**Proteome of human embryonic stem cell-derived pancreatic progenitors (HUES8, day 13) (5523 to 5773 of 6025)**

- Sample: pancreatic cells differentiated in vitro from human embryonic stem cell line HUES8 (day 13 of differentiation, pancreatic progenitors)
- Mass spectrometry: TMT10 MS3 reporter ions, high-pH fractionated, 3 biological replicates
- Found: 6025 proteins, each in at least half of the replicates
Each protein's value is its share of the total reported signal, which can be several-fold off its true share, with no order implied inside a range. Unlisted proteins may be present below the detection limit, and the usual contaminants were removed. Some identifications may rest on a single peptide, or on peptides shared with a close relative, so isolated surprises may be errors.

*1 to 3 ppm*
{"gene name": "AGA", "protein": "N(4)-(beta-N-acetylglucosaminyl)-L-asparaginase"}
{"gene name": "AGAP1", "protein": "Arf-GAP with GTPase, ANK repeat and PH domain-containing protein 1"}
{"gene name": "AGFG2", "protein": "Arf-GAP domain and FG repeat-containing protein 2"}
{"gene name": "AGPAT3", "protein": "1-acyl-sn-glycerol-3-phosphate acyltransferase gamma"}
{"gene name": "ALG9", "protein": "Alpha-1,2-mannosyltransferase ALG9"}
{"gene name": "ANAPC13", "protein": "Anaphase-promoting complex subunit 13"}
{"gene name": "ANAPC2", "protein": "Anaphase-promoting complex subunit 2"}
{"gene name": "ANGEL1", "protein": "Protein angel homolog 1"}
{"gene name": "ATF7", "protein": "Cyclic AMP-dependent transcription factor ATF-7"}
{"gene name": "ATR", "protein": "Serine/threonine-protein kinase ATR"}
{"gene name": "BAP1", "protein": "Ubiquitin carboxyl-terminal hydrolase BAP1"}
{"gene name": "BCAS3", "protein": "BCAS3 microtubule associated cell migration factor"}
{"gene name": "BMP2K", "protein": "BMP-2-inducible protein kinase"}
{"gene name": "C11orf30", "protein": ""}
{"gene name": "C11orf84", "protein": ""}
{"gene name": "C19orf12", "protein": "Protein C19orf12"}
{"gene name": "C19orf52", "protein": ""}
{"gene name": "C8orf33", "protein": "UPF0488 protein C8orf33"}
{"gene name": "C9orf89", "protein": ""}
{"gene name": "CAMLG", "protein": "Guided entry of tail-anchored proteins factor CAMLG"}
{"gene name": "CAPN5", "protein": "Calpain-5"}
{"gene name": "CCNDBP1", "protein": "Cyclin-D1-binding protein 1"}
{"gene name": "CCNL2", "protein": "Cyclin-L2"}
{"gene name": "CDH3", "protein": "Cadherin-3"}
{"gene name": "CEP44", "protein": "Centrosomal protein of 44 kDa"}
{"gene name": "CHTF8", "protein": "Chromosome transmission fidelity protein 8 homolog"}
{"gene name": "CIZ1", "protein": "Cip1-interacting zinc finger protein"}
{"gene name": "CLDN3", "protein": "Claudin-3"}
{"gene name": "CLK4", "protein": "Dual specificity protein kinase CLK4"}
{"gene name": "CLPTM1", "protein": "Putative lipid scramblase CLPTM1"}
{"gene name": "COL6A3", "protein": "Collagen alpha-3(VI) chain"}
{"gene name": "COX16", "protein": "Cytochrome c oxidase assembly protein COX16 homolog, mitochondrial"}
{"gene name": "CXorf38", "protein": "Uncharacterized protein CXorf38"}
{"gene name": "DCUN1D3", "protein": "DCN1-like protein 3"}
{"gene name": "DDX55", "protein": "ATP-dependent RNA helicase DDX55"}
{"gene name": "DGKZ", "protein": "Diacylglycerol kinase zeta"}
{"gene name": "DKFZp781N011", "protein": "Uncharacterized protein DKFZp781N011"}
{"gene name": "DNA2", "protein": "DNA replication ATP-dependent helicase/nuclease DNA2"}
{"gene name": "DNAJC21", "protein": "DnaJ homolog subfamily C member 21"}
{"gene name": "DPH6", "protein": "Diphthine--ammonia ligase"}
{"gene name": "DPPA4", "protein": "Developmental pluripotency-associated protein 4"}
{"gene name": "DTX2", "protein": "Probable E3 ubiquitin-protein ligase DTX2"}
{"gene name": "DTX3L", "protein": "E3 ubiquitin-protein ligase DTX3L"}
{"gene name": "EVPL", "protein": "Envoplakin"}
{"gene name": "FAM184A", "protein": "Protein FAM184A"}
{"gene name": "FCF1", "protein": "rRNA-processing protein FCF1 homolog"}
{"gene name": "FER", "protein": "Tyrosine-protein kinase Fer"}
{"gene name": "FKBPL", "protein": "FK506-binding protein-like"}
{"gene name": "GIGYF1", "protein": "GRB10-interacting GYF protein 1"}
{"gene name": "HAUS5", "protein": "HAUS augmin-like complex subunit 5"}
{"gene name": "HAUS7", "protein": "HAUS augmin-like complex subunit 7"}
{"gene name": "HMGXB4", "protein": "HMG domain-containing protein 4"}
{"gene name": "IFRD1", "protein": "Interferon-related developmental regulator 1"}
{"gene name": "IL17RA", "protein": "Interleukin-17 receptor A"}
{"gene name": "IMPDH1", "protein": "Inosine-5'-monophosphate dehydrogenase 1"}
{"gene name": "JAK1", "protein": "Tyrosine-protein kinase JAK1"}
{"gene name": "KANK1", "protein": "KN motif and ankyrin repeat domain-containing protein 1"}
{"gene name": "KANK2", "protein": "KN motif and ankyrin repeat domain-containing protein 2"}
{"gene name": "KANSL3", "protein": "KAT8 regulatory NSL complex subunit 3"}
{"gene name": "KCTD3", "protein": "BTB/POZ domain-containing protein KCTD3"}
{"gene name": "KDM2A", "protein": "Lysine-specific demethylase 2A"}
{"gene name": "KIF18A", "protein": "Kinesin-like protein KIF18A"}
{"gene name": "KMT2B", "protein": "Histone-lysine N-methyltransferase 2B"}
{"gene name": "L3MBTL3", "protein": "Lethal(3)malignant brain tumor-like protein 3"}
{"gene name": "LCOR", "protein": "Ligand-dependent corepressor"}
{"gene name": "LEFTY1", "protein": "Left-right determination factor 1"}
{"gene name": "LIMK1", "protein": "LIM domain kinase 1"}
{"gene name": "LPIN1", "protein": "Phosphatidate phosphatase LPIN1"}
{"gene name": "MAGED4", "protein": "Melanoma-associated antigen D4"}
{"gene name": "MECOM", "protein": "Histone-lysine N-methyltransferase MECOM"}
{"gene name": "MED19", "protein": "Mediator of RNA polymerase II transcription subunit 19"}
{"gene name": "MGAT1", "protein": "Alpha-1,3-mannosyl-glycoprotein 2-beta-N-acetylglucosaminyltransferase"}
{"gene name": "MGAT2", "protein": "Alpha-1,6-mannosyl-glycoprotein 2-beta-N-acetylglucosaminyltransferase"}
{"gene name": "MICAL2", "protein": "[F-actin]-monooxygenase MICAL2"}
{"gene name": "MLLT11", "protein": "Protein AF1q"}
{"gene name": "MRPS18C", "protein": "Small ribosomal subunit protein bS18m"}
{"gene name": "MTF2", "protein": "Metal-response element-binding transcription factor 2"}
{"gene name": "NCOA2", "protein": "Nuclear receptor coactivator 2"}
{"gene name": "NDUFAF1", "protein": "Complex I intermediate-associated protein 30, mitochondrial"}
{"gene name": "NKIRAS1", "protein": "NF-kappa-B inhibitor-interacting Ras-like protein 1"}
{"gene name": "NRM", "protein": "Nurim"}
{"gene name": "NT5DC3", "protein": "5'-nucleotidase domain-containing protein 3"}
{"gene name": "OGFOD3", "protein": "2-oxoglutarate and iron-dependent oxygenase domain-containing protein 3"}
{"gene name": "PARP2", "protein": "Poly [ADP-ribose] polymerase 2"}
{"gene name": "PEX3", "protein": "Peroxisomal biogenesis factor 3"}
{"gene name": "PINX1", "protein": "PIN2/TERF1-interacting telomerase inhibitor 1"}
{"gene name": "POLR2M", "protein": ""}
{"gene name": "POP5", "protein": "Ribonuclease P/MRP protein subunit POP5"}
{"gene name": "PPM1H", "protein": "Protein phosphatase 1H"}
{"gene name": "PPP1R14B", "protein": "Protein phosphatase 1 regulatory subunit 14B"}
{"gene name": "PROCR", "protein": "Endothelial protein C receptor"}
{"gene name": "PSMB8", "protein": "Proteasome subunit beta type-8"}
{"gene name": "PTK2B", "protein": "Protein-tyrosine kinase 2-beta"}
{"gene name": "PTPRK", "protein": "Receptor-type tyrosine-protein phosphatase kappa"}
{"gene name": "R3HCC1", "protein": "R3H and coiled-coil domain-containing protein 1"}
{"gene name": "R3HDM1", "protein": "R3H domain-containing protein 1"}
{"gene name": "RAB11A", "protein": "Ras-related protein Rab-11A"}
{"gene name": "REPIN1", "protein": "DNA-binding protein REPIN1"}
{"gene name": "SAT2", "protein": "Thialysine N-epsilon-acetyltransferase"}
{"gene name": "SFXN2", "protein": "Sideroflexin-2"}
{"gene name": "SGSM3", "protein": "Small G protein signaling modulator 3"}
{"gene name": "SKA3", "protein": "Spindle and kinetochore-associated protein 3"}
{"gene name": "SLC1A3", "protein": "Excitatory amino acid transporter 1"}
{"gene name": "SLC26A6", "protein": "Solute carrier family 26 member 6"}
{"gene name": "SMCR8", "protein": "Guanine nucleotide exchange protein SMCR8"}
{"gene name": "SMG6", "protein": "Telomerase-binding protein EST1A"}
{"gene name": "SNAPC4", "protein": "snRNA-activating protein complex subunit 4"}
{"gene name": "SOGA1", "protein": ""}
{"gene name": "SOX6", "protein": "Transcription factor SOX-6"}
{"gene name": "TADA1", "protein": "Transcriptional adapter 1"}
{"gene name": "TAOK3", "protein": "Serine/threonine-protein kinase TAO3"}
{"gene name": "TMEM9B", "protein": "Transmembrane protein 9B"}
{"gene name": "TRIM36", "protein": "E3 ubiquitin-protein ligase TRIM36"}
{"gene name": "UHRF1BP1", "protein": ""}
{"gene name": "WRN", "protein": "Bifunctional 3'-5' exonuclease/ATP-dependent helicase WRN"}
{"gene name": "YIPF1", "protein": "Protein YIPF1"}
{"gene name": "YOD1", "protein": "Ubiquitin thioesterase OTU1"}
{"gene name": "ZFYVE26", "protein": "Zinc finger FYVE domain-containing protein 26"}
{"gene name": "ZKSCAN8", "protein": "Zinc finger protein with KRAB and SCAN domains 8"}
{"gene name": "ZNF581", "protein": "Zinc finger protein 581"}
{"gene name": "ZSCAN18", "protein": "Zinc finger and SCAN domain-containing protein 18"}

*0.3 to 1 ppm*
{"gene": "ABCB7", "protein": "Iron-sulfur clusters transporter ABCB7, mitochondrial"}
{"gene": "ACTR3B", "protein": "Actin-related protein 3B"}
{"gene": "ADD2", "protein": "Beta-adducin"}
{"gene": "AMN1", "protein": "Protein AMN1 homolog"}
{"gene": "ARHGEF10L", "protein": "Rho guanine nucleotide exchange factor 10-like protein"}
{"gene": "ARHGEF17", "protein": "Rho guanine nucleotide exchange factor 17"}
{"gene": "ATP11A", "protein": "Phospholipid-transporting ATPase IH"}
{"gene": "B4GALT7", "protein": "Beta-1,4-galactosyltransferase 7"}
{"gene": "BAZ2A", "protein": "Bromodomain adjacent to zinc finger domain protein 2A"}
{"gene": "BGN", "protein": "Biglycan"}
{"gene": "BICD1", "protein": "Protein bicaudal D homolog 1"}
{"gene": "C12orf4", "protein": ""}
{"gene": "C6orf132", "protein": "Uncharacterized protein C6orf132"}
{"gene": "CASP10", "protein": "Caspase-10"}
{"gene": "CCDC88C", "protein": "Protein Daple"}
{"gene": "CDAN1", "protein": "Codanin-1"}
{"gene": "CDC25C", "protein": "M-phase inducer phosphatase 3"}
{"gene": "CDC42EP3", "protein": "Cdc42 effector protein 3"}
{"gene": "CDK5RAP1", "protein": "Mitochondrial tRNA methylthiotransferase CDK5RAP1"}
{"gene": "CEP97", "protein": "Centrosomal protein of 97 kDa"}
{"gene": "CEPT1", "protein": "Choline/ethanolaminephosphotransferase 1"}
{"gene": "COQ3", "protein": "Ubiquinone biosynthesis O-methyltransferase, mitochondrial"}
{"gene": "COQ6", "protein": "Ubiquinone biosynthesis monooxygenase COQ6, mitochondrial"}
{"gene": "CTNNAL1", "protein": "Alpha-catulin"}
{"gene": "DAAM1", "protein": "Disheveled-associated activator of morphogenesis 1"}
{"gene": "DENND4B", "protein": "DENN domain-containing protein 4B"}
{"gene": "DFFB", "protein": "DNA fragmentation factor subunit beta"}
{"gene": "DLG5", "protein": "Disks large homolog 5"}
{"gene": "DNAJB9", "protein": "DnaJ homolog subfamily B member 9"}
{"gene": "DPH1", "protein": "2-(3-amino-3-carboxypropyl)histidine synthase subunit 1"}
{"gene": "ECSIT", "protein": "Evolutionarily conserved signaling intermediate in Toll pathway, mitochondrial"}
{"gene": "ENPP1", "protein": "Ectonucleotide pyrophosphatase/phosphodiesterase family member 1"}
{"gene": "ERP27", "protein": "Endoplasmic reticulum resident protein 27"}
{"gene": "EVI5L", "protein": "EVI5-like protein"}
{"gene": "FAM111A", "protein": "Serine protease FAM111A"}
{"gene": "FAM65A", "protein": ""}
{"gene": "FGF17", "protein": "Fibroblast growth factor 17"}
{"gene": "GALNT10", "protein": "Polypeptide N-acetylgalactosaminyltransferase 10"}
{"gene": "GDPGP1", "protein": "GDP-D-glucose phosphorylase 1"}
{"gene": "GPR75-ASB3", "protein": ""}
{"gene": "GPR89A", "protein": "Golgi pH regulator A"}
{"gene": "HEATR5A", "protein": "HEAT repeat-containing protein 5A"}
{"gene": "HPDL", "protein": "4-hydroxyphenylpyruvate dioxygenase-like protein"}
{"gene": "ID1", "protein": "DNA-binding protein inhibitor ID-1"}
{"gene": "IFT57", "protein": "Intraflagellar transport protein 57 homolog"}
{"gene": "IGSF3", "protein": "Immunoglobulin superfamily member 3"}
{"gene": "ITGB8", "protein": "Integrin beta-8"}
{"gene": "JTB", "protein": "Protein JTB"}
{"gene": "JUNB", "protein": "Transcription factor JunB"}
{"gene": "KBTBD4", "protein": "Kelch repeat and BTB domain-containing protein 4"}
{"gene": "KDM2B", "protein": "Lysine-specific demethylase 2B"}
{"gene": "KIF20B", "protein": "Kinesin-like protein KIF20B"}
{"gene": "KIFC3", "protein": "Kinesin-like protein KIFC3"}
{"gene": "KIRREL", "protein": ""}
{"gene": "LACE1", "protein": ""}
{"gene": "LATS1", "protein": "Serine/threonine-protein kinase LATS1"}
{"gene": "LDLRAP1", "protein": "Low density lipoprotein receptor adapter protein 1"}
{"gene": "LIN37", "protein": "Protein lin-37 homolog"}
{"gene": "LRRC58", "protein": "Leucine-rich repeat-containing protein 58"}
{"gene": "LYRM1", "protein": "LYR motif-containing protein 1"}
{"gene": "MAGI3", "protein": "Membrane-associated guanylate kinase, WW and PDZ domain-containing protein 3"}
{"gene": "MAPK12", "protein": "Mitogen-activated protein kinase 12"}
{"gene": "MARS2", "protein": "Methionine--tRNA ligase, mitochondrial"}
{"gene": "MED11", "protein": "Mediator of RNA polymerase II transcription subunit 11"}
{"gene": "MED21", "protein": "Mediator of RNA polymerase II transcription subunit 21"}
{"gene": "MEP1A", "protein": "Meprin A subunit alpha"}
{"gene": "MFHAS1", "protein": "Malignant fibrous histiocytoma-amplified sequence 1"}
{"gene": "MON1B", "protein": "Vacuolar fusion protein MON1 homolog B"}
{"gene": "MTHFR", "protein": "Methylenetetrahydrofolate reductase (NADPH)"}
{"gene": "MTRR", "protein": "Methionine synthase reductase"}
{"gene": "NAF1", "protein": "H/ACA ribonucleoprotein complex non-core subunit NAF1"}
{"gene": "NLRX1", "protein": "NLR family member X1"}
{"gene": "OTUD5", "protein": "OTU domain-containing protein 5"}
{"gene": "PAFAH2", "protein": "Platelet-activating factor acetylhydrolase 2, cytoplasmic"}
{"gene": "PALD1", "protein": "Paladin"}
{"gene": "PAN3", "protein": "PAN2-PAN3 deadenylation complex subunit PAN3"}
{"gene": "PARP4", "protein": "Protein mono-ADP-ribosyltransferase PARP4"}
{"gene": "PDCD2", "protein": "Programmed cell death protein 2"}
{"gene": "PDE1C", "protein": "Dual specificity calcium/calmodulin-dependent 3',5'-cyclic nucleotide phosphodiesterase 1C"}
{"gene": "PDK2", "protein": "[Pyruvate dehydrogenase (acetyl-transferring)] kinase isozyme 2, mitochondrial"}
{"gene": "PKIB", "protein": "cAMP-dependent protein kinase inhibitor beta"}
{"gene": "PPIP5K1", "protein": "Inositol hexakisphosphate and diphosphoinositol-pentakisphosphate kinase 1"}
{"gene": "PPP1R14A", "protein": "Protein phosphatase 1 regulatory subunit 14A"}
{"gene": "PPP2R3A", "protein": "Serine/threonine-protein phosphatase 2A regulatory subunit B'' subunit alpha"}
{"gene": "PRKRIR", "protein": ""}
{"gene": "PTGIS", "protein": "Prostacyclin synthase"}
{"gene": "PTOV1", "protein": "Prostate tumor-overexpressed gene 1 protein"}
{"gene": "PTPRA", "protein": "Receptor-type tyrosine-protein phosphatase alpha"}
{"gene": "PTPRS", "protein": "Receptor-type tyrosine-protein phosphatase S"}
{"gene": "RAD54L2", "protein": "Helicase ARIP4"}
{"gene": "RAD9A", "protein": "Cell cycle checkpoint control protein RAD9A"}
{"gene": "RAPH1", "protein": "Ras-associated and pleckstrin homology domains-containing protein 1"}
{"gene": "RASA2", "protein": "Ras GTPase-activating protein 2"}
{"gene": "RBCK1", "protein": "RanBP-type and C3HC4-type zinc finger-containing protein 1"}
{"gene": "RIPK4", "protein": "Receptor-interacting serine/threonine-protein kinase 4"}
{"gene": "RLF", "protein": "Zinc finger protein Rlf"}
{"gene": "RNF168", "protein": "E3 ubiquitin-protein ligase RNF168"}
{"gene": "RNF41", "protein": "E3 ubiquitin-protein ligase NRDP1"}
{"gene": "RPUSD3", "protein": "Mitochondrial mRNA pseudouridine synthase RPUSD3"}
{"gene": "SC5D", "protein": "Lathosterol oxidase"}
{"gene": "SELK", "protein": ""}
{"gene": "SELS", "protein": ""}
{"gene": "SENP6", "protein": "Sentrin-specific protease 6"}
{"gene": "SEZ6L2", "protein": "Seizure 6-like protein 2"}
{"gene": "SH2D4A", "protein": "SH2 domain-containing protein 4A"}
{"gene": "SIPA1L3", "protein": "Signal-induced proliferation-associated 1-like protein 3"}
{"gene": "SLC6A6", "protein": "Sodium- and chloride-dependent taurine transporter"}
{"gene": "SLCO2A1", "protein": "Solute carrier organic anion transporter family member 2A1"}
{"gene": "SMARCD3", "protein": "SWI/SNF-related matrix-associated actin-dependent regulator of chromatin subfamily D member 3"}
{"gene": "SMTN", "protein": "Smoothelin"}
{"gene": "SNRNP35", "protein": "U11/U12 small nuclear ribonucleoprotein 35 kDa protein"}
{"gene": "SPRY4", "protein": "Protein sprouty homolog 4"}
{"gene": "TAF1", "protein": "Transcription initiation factor TFIID subunit 1"}
{"gene": "TMCO3", "protein": "Transmembrane and coiled-coil domain-containing protein 3"}
{"gene": "TMCO6", "protein": "Transmembrane and coiled-coil domain-containing protein 6"}
{"gene": "TMEM115", "protein": "Transmembrane protein 115"}
{"gene": "TMEM161A", "protein": "Transmembrane protein 161A"}
{"gene": "TMEM179B", "protein": "Transmembrane protein 179B"}
{"gene": "TOP3A", "protein": "DNA topoisomerase 3-alpha"}
{"gene": "TRAPPC2", "protein": "Trafficking protein particle complex subunit 2"}
{"gene": "TRMT13", "protein": "tRNA:m(4)X modification enzyme TRM13 homolog"}
{"gene": "TYMS", "protein": "Thymidylate synthase"}
{"gene": "USF2", "protein": "Upstream stimulatory factor 2"}
{"gene": "VPS13D", "protein": "Intermembrane lipid transfer protein VPS13D"}
{"gene": "VPS54", "protein": "Vacuolar protein sorting-associated protein 54"}
{"gene": "VRTN", "protein": "Vertnin"}
{"gene": "ZBTB10", "protein": "Zinc finger and BTB domain-containing protein 10"}
{"gene": "ZFC3H1", "protein": "Zinc finger C3H1 domain-containing protein"}
{"gene": "ZMYM1", "protein": "Zinc finger MYM-type protein 1"}
{"gene": "ZNF148", "protein": "Zinc finger protein 148"}